**kptA (RNA 2'-phosphotransferase), Escherichia coli [P39380]**

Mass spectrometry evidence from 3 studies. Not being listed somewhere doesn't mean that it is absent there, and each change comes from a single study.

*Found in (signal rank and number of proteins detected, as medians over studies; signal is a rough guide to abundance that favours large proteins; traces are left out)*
* biofilm [no. 1700 of 2400 (1 study)]

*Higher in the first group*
* Escherichia coli BW25113 cells grown in Mueller Hinton broth, exponential phase | tolC ybjP double deletion vs wild type, exponential phase | 1.8-fold (n=3)

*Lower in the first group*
* Escherichia coli K-12 MG1655 cultures | 5x rnpA49 amplification vs rnpA49 parent, both at 40 C | 1.4-fold (n=2)